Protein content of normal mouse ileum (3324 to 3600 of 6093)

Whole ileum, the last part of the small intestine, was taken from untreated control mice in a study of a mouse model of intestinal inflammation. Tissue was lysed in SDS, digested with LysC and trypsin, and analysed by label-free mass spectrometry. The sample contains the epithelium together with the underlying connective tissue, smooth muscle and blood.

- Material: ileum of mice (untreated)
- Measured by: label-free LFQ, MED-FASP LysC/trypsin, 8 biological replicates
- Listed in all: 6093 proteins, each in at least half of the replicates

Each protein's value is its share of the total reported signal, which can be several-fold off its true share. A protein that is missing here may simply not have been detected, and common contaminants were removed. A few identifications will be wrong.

3324. Bag1 BAG family molecular chaperone regulator 1  21 ppm
3325. Mxra7 Matrix-remodeling-associated protein 7  21 ppm
3326. Trim65 E3 ubiquitin-protein ligase TRIM65  21 ppm
3327. Mgat3 Beta-1,4-mannosyl-glycoprotein 4-beta-N-acetylglucosaminyltransferase  21 ppm
3328. App Amyloid-beta precursor protein  21 ppm
3329. Tfip11 Tuftelin-interacting protein 11  21 ppm
3330. Spag9 C-Jun-amino-terminal kinase-interacting protein 4  21 ppm
3331. Dnajb6 DnaJ homolog subfamily B member 6  21 ppm
3332. Vps33b Vacuolar protein sorting-associated protein 33B  21 ppm
3333. Agpat4 1-acyl-sn-glycerol-3-phosphate acyltransferase delta  21 ppm
3334. Akap1 A-kinase anchor protein 1, mitochondrial  21 ppm
3335. Ccnk Cyclin-K  21 ppm
3336. Gsk3a Glycogen synthase kinase-3 alpha  21 ppm
3337. Mapkapk2 MAP kinase-activated protein kinase 2  21 ppm
3338. Hdgfl2 Hepatoma-derived growth factor-related protein 2  21 ppm
3339. Vkorc1l1 Vitamin K epoxide reductase complex subunit 1-like protein 1  21 ppm
3340. Nisch Nischarin  21 ppm
3341. Naip2 Baculoviral IAP repeat-containing protein 1b  21 ppm
3342. Kdm2a Lysine-specific demethylase 2A  21 ppm
3343. Skic8 Superkiller complex protein 8  21 ppm
3344. Gar1 H/ACA ribonucleoprotein complex subunit 1  21 ppm
3345. Nup54 Nuclear pore complex protein Nup54  21 ppm
3346. Sh3bgrl Adapter Sh3bgrl  21 ppm
3347. Rusf1 RUS family member 1  21 ppm
3348. Scaf4 SR-related and CTD-associated factor 4  21 ppm
3349. Riox1 Ribosomal oxygenase 1  21 ppm
3350. Rbmx RNA-binding motif protein, X chromosome  21 ppm
3351. Isg15 Ubiquitin-like protein ISG15  21 ppm
3352. Nudt4 Diphosphoinositol polyphosphate phosphohydrolase 2  21 ppm
3353. Clpx ATP-dependent clpX-like chaperone, mitochondrial  21 ppm
3354. Ddx27 Probable ATP-dependent RNA helicase DDX27  21 ppm
3355. Atp9a Probable phospholipid-transporting ATPase IIA  21 ppm
3356. Ncbp2 Nuclear cap-binding protein subunit 2  21 ppm
3357. S100a4 Protein S100-A4  21 ppm
3358. Vps26c Vacuolar protein sorting-associated protein 26C  21 ppm
3359. Prpsap2 Phosphoribosyl pyrophosphate synthase-associated protein 2  21 ppm
3360. Gzmb Granzyme B(G,H)  21 ppm
3361. Coq8b Atypical kinase COQ8B, mitochondrial  21 ppm
3362. Pfdn5 Prefoldin subunit 5  21 ppm
3363. Mcmbp Mini-chromosome maintenance complex-binding protein  21 ppm
3364. Mycbp c-Myc-binding protein  21 ppm
3365. Pex11b Peroxisomal membrane protein 11B  21 ppm
3366. Gca Grancalcin  21 ppm
3367. Gosr2 Golgi SNAP receptor complex member 2  21 ppm
3368. Dclk1 Serine/threonine-protein kinase DCLK1  21 ppm
3369. Tmtc3 Protein O-mannosyl-transferase TMTC3  21 ppm
3370. Tppp Tubulin polymerization-promoting protein  21 ppm
3371. Dqx1 ATP-dependent RNA helicase homolog DQX1  21 ppm
3372. Mrpl10 Large ribosomal subunit protein uL10m  21 ppm
3373. Rabl6 Rab-like protein 6  21 ppm
3374. Pdcd5 Programmed cell death protein 5  21 ppm
3375. Gosr1 Golgi SNAP receptor complex member 1  21 ppm
3376. Tut7 Terminal uridylyltransferase 7  21 ppm
3377. Lsm4 U6 snRNA-associated Sm-like protein LSm4  21 ppm
3378. Cyp2c40 Cytochrome P450 2C40  21 ppm
3379. Ccdc6 Coiled-coil domain-containing protein 6  21 ppm
3380. Igkv4-57 Immunoglobulin kappa variable 4-57  21 ppm
3381. Cyp27a1 Sterol 26-hydroxylase, mitochondrial  21 ppm
3382. Wdr36 WD repeat domain 36  21 ppm
3383. Vps13a Intermembrane lipid transfer protein VPS13A  21 ppm
3384. Txnrd2 Thioredoxin reductase 2, mitochondrial  21 ppm
3385. Cd34 Hematopoietic progenitor cell antigen CD34  21 ppm
3386. Nvl Nuclear valosin-containing protein-like  21 ppm
3387. Cracdl Capping protein inhibiting regulator of actin like  21 ppm
3388. Cstf3 Cleavage stimulation factor subunit 3  21 ppm
3389. Myo1f Myosin IF  21 ppm
3390. Mindy1 Ubiquitin carboxyl-terminal hydrolase MINDY-1  21 ppm
3391. Klc1 Kinesin light chain 1  21 ppm
3392. Uckl1 Uridine-cytidine kinase-like 1  21 ppm
3393. Ndufaf3 NADH dehydrogenase [ubiquinone] 1 alpha subcomplex assembly factor 3  21 ppm
3394. Ido1 Indoleamine 2,3-dioxygenase 1  21 ppm
3395. H2-T23 H-2 class I histocompatibility antigen, D-37 alpha chain  21 ppm
3396. Ppp1r2 Protein phosphatase inhibitor 2  21 ppm
3397. Cd47 Leukocyte surface antigen CD47  21 ppm
3398. Acsm3 Acyl-coenzyme A synthetase ACSM3, mitochondrial  21 ppm
3399. Zcchc8 Zinc finger CCHC domain-containing protein 8  20 ppm
3400. Washc1 WASH complex subunit 1  20 ppm
3401. Lmf2 Lipase maturation factor 2  20 ppm
3402. Serpina3n Serine protease inhibitor A3N  20 ppm
3403. Slc35b2 Adenosine 3'-phospho 5'-phosphosulfate transporter 1  20 ppm
3404. Virma Protein virilizer homolog  20 ppm
3405. Psat1 Phosphoserine aminotransferase  20 ppm
3406. Rbm17 Splicing factor 45  20 ppm
3407. Fnta Protein farnesyltransferase/geranylgeranyltransferase type-1 subunit alpha  20 ppm
3408. Rcn1 Reticulocalbin-1  20 ppm
3409. Mst1r Macrophage-stimulating protein receptor  20 ppm
3410. Fmr1 Fragile X messenger ribonucleoprotein 1  20 ppm
3411. Snap23 Synaptosomal-associated protein 23  20 ppm
3412. Ap3s1 AP-3 complex subunit sigma-1  20 ppm
3413. Psmd10 26S proteasome non-ATPase regulatory subunit 10  20 ppm
3414. Cmtm4 CKLF-like MARVEL transmembrane domain-containing protein 4  20 ppm
3415. Dtymk Thymidylate kinase  20 ppm
3416. Glul Glutamine synthetase  20 ppm
3417. Tmem87a Transmembrane protein 87A  20 ppm
3418. Plekha5 Pleckstrin homology domain containing, family A member 5  20 ppm
3419. Pgs1 CDP-diacylglycerol--glycerol-3-phosphate 3-phosphatidyltransferase, mitochondrial  20 ppm
3420. Glipr2 Golgi-associated plant pathogenesis-related protein 1  20 ppm
3421. Cbr3 Carbonyl reductase [NADPH] 3  20 ppm
3422. Trappc9 Trafficking protein particle complex subunit 9  20 ppm
3423. Pecr Peroxisomal trans-2-enoyl-CoA reductase  20 ppm
3424. Map2k4 Dual specificity mitogen-activated protein kinase kinase 4  20 ppm
3425. Casz1 Zinc finger protein castor homolog 1  20 ppm
3426. Mrps28 Small ribosomal subunit protein bS1m  20 ppm
3427. Rufy1 RUN and FYVE domain-containing protein 1  20 ppm
3428. Lgals8 Galectin-8  20 ppm
3429. Galnt10 Polypeptide N-acetylgalactosaminyltransferase 10  20 ppm
3430. Plpp2 Phospholipid phosphatase 2  20 ppm
3431. Cd151 CD151 antigen  20 ppm
3432. Stam Signal transducing adapter molecule 1  20 ppm
3433. Alcam CD166 antigen  20 ppm
3434. Pdcd11 Protein RRP5 homolog  20 ppm
3435. Pfkfb2 6-phosphofructo-2-kinase/fructose-2,6-bisphosphatase 2  20 ppm
3436. Pglyrp1 Peptidoglycan recognition protein 1  20 ppm
3437. Uba3 NEDD8-activating enzyme E1 catalytic subunit  20 ppm
3438. Htatip2 Protein HTATIP2  20 ppm
3439. Rmc1 Regulator of MON1-CCZ1 complex  20 ppm
3440. Dysf Dysferlin  20 ppm
3441. Stambp STAM-binding protein  20 ppm
3442. Ighg2b Immunoglobulin heavy constant gamma 2B  20 ppm
3443. Slc35a2 UDP-galactose translocator  20 ppm
3444. Exoc7 Exocyst complex component 7  20 ppm
3445. Ythdc2 3'-5' RNA helicase YTHDC2  20 ppm
3446. Enoph1 Enolase-phosphatase E1  20 ppm
3447. Pigk GPI-anchor transamidase  20 ppm
3448. Siae Sialate O-acetylesterase  20 ppm
3449. Exoc3l2 Exocyst complex component 3-like 2  20 ppm
3450. Lsm7 U6 snRNA-associated Sm-like protein LSm7  20 ppm
3451. Glrx5 Glutaredoxin-related protein 5, mitochondrial  20 ppm
3452. Myd88 Myeloid differentiation primary response protein MyD88  20 ppm
3453. Mink1 Misshapen-like kinase 1  20 ppm
3454. Pde12 2',5'-phosphodiesterase 12  20 ppm
3455. Thoc6 THO complex subunit 6 homolog  20 ppm
3456. Safb2 Scaffold attachment factor B2  20 ppm
3457. Apoo MICOS complex subunit Mic26  20 ppm
3458. Atp7a Copper-transporting ATPase 1  20 ppm
3459. Trip10 Cdc42-interacting protein 4  20 ppm
3460. Trmt6 tRNA (adenine(58)-N(1))-methyltransferase non-catalytic subunit TRM6  20 ppm
3461. Mmaa Methylmalonic aciduria type A homolog, mitochondrial  20 ppm
3462. Zc3hc1 Zinc finger C3HC-type protein 1  20 ppm
3463. Ptpn1 Tyrosine-protein phosphatase non-receptor type 1  20 ppm
3464. Prxl2a Peroxiredoxin-like 2A  20 ppm
3465. Serpinb9 Leukocyte elastase inhibitor  20 ppm
3466. Armc8 Armadillo repeat-containing protein 8  20 ppm
3467. Ap1m1 AP-1 complex subunit mu-1  20 ppm
3468. Armc6 Armadillo repeat-containing protein 6  20 ppm
3469. Hspa12b Heat shock 70 kDa protein 12B  20 ppm
3470. Tmem120a Transmembrane protein 120A  20 ppm
3471. Emc3 ER membrane protein complex subunit 3  20 ppm
3472. Muc17 Mucin 17, cell surface associated  20 ppm
3473. Heatr5a HEAT repeat-containing protein 5A  20 ppm
3474. Hdac2 Histone deacetylase 2  20 ppm
3475. Cdk18 Cyclin-dependent kinase 18  20 ppm
3476. Aebp1 Adipocyte enhancer-binding protein 1  19 ppm
3477. P01638 Ig kappa chain V-V region L6  19 ppm
3478. Ngly1 Peptide-N(4)-(N-acetyl-beta-glucosaminyl)asparagine amidase  19 ppm
3479. Lgalsl Galectin-related protein  19 ppm
3480. Lemd3 Inner nuclear membrane protein Man1  19 ppm
3481. Nup58 Nucleoporin p58/p45  19 ppm
3482. Vamp7 Vesicle-associated membrane protein 7  19 ppm
3483. Man1a2 Mannosyl-oligosaccharide 1,2-alpha-mannosidase IB  19 ppm
3484. Bag5 BAG family molecular chaperone regulator 5  19 ppm
3485. Mfn1 Mitofusin-1  19 ppm
3486. Tsr1 Pre-rRNA-processing protein TSR1 homolog  19 ppm
3487. Btaf1 B-TFIID TATA-box binding protein associated factor 1  19 ppm
3488. Pakap PALM2-AKAP2 fusion protein  19 ppm
3489. Sgsh Heparan N-sulfatase  19 ppm
3490. Cbr4 3-oxoacyl-[acyl-carrier-protein] reductase  19 ppm
3491. Aldoc Fructose-bisphosphate aldolase C  19 ppm
3492. Acp2 Lysosomal acid phosphatase  19 ppm
3493. Gtf2f2 General transcription factor IIF subunit 2  19 ppm
3494. Zfpl1 Zinc finger protein-like 1  19 ppm
3495. Tra2a Transformer-2 protein homolog alpha  19 ppm
3496. Lipa Lysosomal acid lipase/cholesteryl ester hydrolase  19 ppm
3497. Ppp1r12b Protein phosphatase 1 regulatory subunit 12B  19 ppm
3498. Tmem63b Mechanosensitive cation channel TMEM63B  19 ppm
3499. Mrpl13 Large ribosomal subunit protein uL13m  19 ppm
3500. Sh3bgrl2 SH3 domain-binding glutamic acid-rich-like protein 2  19 ppm
3501. Zdhhc13 Palmitoyltransferase ZDHHC13  19 ppm
3502. Rnf40 E3 ubiquitin-protein ligase BRE1B  19 ppm
3503. Ctcf Transcriptional repressor CTCF  19 ppm
3504. Diaph2 Protein diaphanous homolog 2  19 ppm
3505. Edem3 ER degradation-enhancing alpha-mannosidase-like protein 3  19 ppm
3506. Leng9 Leukocyte receptor cluster member 9  19 ppm
3507. Atp2b4 Plasma membrane calcium-transporting ATPase 4  19 ppm
3508. Gemin5 Gem-associated protein 5  19 ppm
3509. Tiprl TIP41-like protein  19 ppm
3510. Focad Focadhesin  19 ppm
3511. Eif4g3 Eukaryotic translation initiation factor 4 gamma 3  19 ppm
3512. Ddx3y ATP-dependent RNA helicase DDX3Y  19 ppm
3513. Entpd7 Ectonucleoside triphosphate diphosphohydrolase 7  19 ppm
3514. Chmp2b Charged multivesicular body protein 2b  19 ppm
3515. Gucy1a1 Guanylate cyclase soluble subunit alpha-1  19 ppm
3516. Cyba Cytochrome b-245 light chain  19 ppm
3517. Rragc Ras-related GTP-binding protein C  19 ppm
3518. Tcf25 Ribosome quality control complex subunit TCF25  19 ppm
3519. Vcpip1 Deubiquitinating protein VCPIP1  19 ppm
3520. Slc39a5 Zinc transporter ZIP5  19 ppm
3521. Dcaf1 DDB1- and CUL4-associated factor 1  19 ppm
3522. Emc10 ER membrane protein complex subunit 10  19 ppm
3523. Pum1 Pumilio homolog 1  19 ppm
3524. Fmnl1 Formin-like protein 1  19 ppm
3525. Armc1 Armadillo repeat-containing protein 1  19 ppm
3526. Mrps21 Small ribosomal subunit protein bS21m  19 ppm
3527. Rpa2 Replication protein A 32 kDa subunit  19 ppm
3528. Ptpn23 Tyrosine-protein phosphatase non-receptor type 23  19 ppm
3529. Rnf20 E3 ubiquitin-protein ligase BRE1A  19 ppm
3530. Exoc1 Exocyst complex component 1  19 ppm
3531. Emg1 Ribosomal RNA small subunit methyltransferase NEP1  19 ppm
3532. Pxdn Peroxidasin homolog  19 ppm
3533. Stk17b Serine/threonine-protein kinase 17B  19 ppm
3534. Med16 Mediator of RNA polymerase II transcription subunit 16  19 ppm
3535. Mtco1 Cytochrome c oxidase subunit 1  19 ppm
3536. Mrpl55 Large ribosomal subunit protein mL55  19 ppm
3537. Agfg1 Arf-GAP domain and FG repeat-containing protein 1  19 ppm
3538. Ppp1r8 Nuclear inhibitor of protein phosphatase 1  19 ppm
3539. Rfx1 MHC class II regulatory factor RFX1  19 ppm
3540. Zfp334 Zinc finger protein 334  19 ppm
3541. Ppfia1 Ppfia1 protein  19 ppm
3542. Srsf11 Serine and arginine-rich splicing factor 11  19 ppm
3543. Ctc1 CST complex subunit CTC1  19 ppm
3544. Fam114a1 Protein Noxp20  19 ppm
3545. Gadd45gip1 Large ribosomal subunit protein mL64  19 ppm
3546. Echdc2 Enoyl-CoA hydratase domain-containing protein 2, mitochondrial  19 ppm
3547. Dhx16 Pre-mRNA-splicing factor ATP-dependent RNA helicase DHX16  19 ppm
3548. Manba Beta-mannosidase  19 ppm
3549. Tuba1c Tubulin alpha-1C chain  19 ppm
3550. Denr Density-regulated protein  19 ppm
3551. Pld3 5'-3' exonuclease PLD3  19 ppm
3552. Mfn2 Mitofusin-2  19 ppm
3553. Smyd5 Protein-lysine N-trimethyltransferase SMYD5  19 ppm
3554. Clcc1 Chloride channel CLIC-like protein 1  18 ppm
3555. Dhcr24 Delta(24)-sterol reductase  18 ppm
3556. Mrpl40 Large ribosomal subunit protein mL40  18 ppm
3557. Spen Msx2-interacting protein  18 ppm
3558. Ddah2 Putative hydrolase DDAH2  18 ppm
3559. Rps6ka4 Ribosomal protein S6 kinase alpha-4  18 ppm
3560. Asah2 Neutral ceramidase  18 ppm
3561. Itih4 Inter alpha-trypsin inhibitor, heavy chain 4  18 ppm
3562. Mrpl24 Large ribosomal subunit protein uL24m  18 ppm
3563. Itih2 Inter-alpha-trypsin inhibitor heavy chain H2  18 ppm
3564. Slc30a5 Proton-coupled zinc antiporter SLC30A5  18 ppm
3565. Prkra Interferon-inducible double-stranded RNA-dependent protein kinase activator A  18 ppm
3566. Galnt5 Polypeptide N-acetylgalactosaminyltransferase 5  18 ppm
3567. Brd4 Bromodomain-containing protein 4  18 ppm
3568. Htatsf1 17S U2 SnRNP complex component HTATSF1  18 ppm
3569. Tmub1 Transmembrane and ubiquitin-like domain-containing protein 1  18 ppm
3570. Lamb3 Laminin subunit beta-3  18 ppm
3571. Pggt1b Geranylgeranyl transferase type-1 subunit beta  18 ppm
3572. Psen1 Presenilin-1  18 ppm
3573. Bpgm Bisphosphoglycerate mutase  18 ppm
3574. Rabif Guanine nucleotide exchange factor MSS4  18 ppm
3575. Vps50 Syndetin  18 ppm
3576. Pea15 Astrocytic phosphoprotein PEA-15  18 ppm
3577. Riox2 Ribosomal oxygenase 2  18 ppm
3578. Qtrt1 Queuine tRNA-ribosyltransferase catalytic subunit 1  18 ppm
3579. Syvn1 E3 ubiquitin-protein ligase synoviolin  18 ppm
3580. Nrm Nurim  18 ppm
3581. Pex5 Peroxisomal targeting signal 1 receptor  18 ppm
3582. Dnm1 Dynamin-1  18 ppm
3583. Psmg4 Proteasome assembly chaperone 4  18 ppm
3584. Mfap1b/Mfap1a Microfibrillar-associated protein 1B  18 ppm
3585. Prpf38a Pre-mRNA-splicing factor 38A  18 ppm
3586. Dst Dystonin  18 ppm
3587. Utp20 Small subunit processome component 20 homolog  18 ppm
3588. Slc4a7 Anion exchange protein  18 ppm
3589. Adh6a Alcohol dehydrogenase 6A (class V)  18 ppm
3590. Ube2v2 Ubiquitin-conjugating enzyme E2 variant 2  18 ppm
3591. Arfgap1 ADP-ribosylation factor GTPase-activating protein 1  18 ppm
3592. Mrpl46 Large ribosomal subunit protein mL46  18 ppm
3593. Smarcb1 SWI/SNF-related matrix-associated actin-dependent regulator of chromatin subfamily B member 1  18 ppm
3594. Ctr9 RNA polymerase-associated protein CTR9 homolog  18 ppm
3595. Commd2 COMM domain-containing protein 2  18 ppm
3596. Akr1b10 aldose reductase  18 ppm
3597. Serping1 Plasma protease C1 inhibitor  18 ppm
3598. Foxk1 Forkhead box protein K1  18 ppm
3599. Treh Trehalase  18 ppm
3600. Rfc3 Replication factor C subunit 3  18 ppm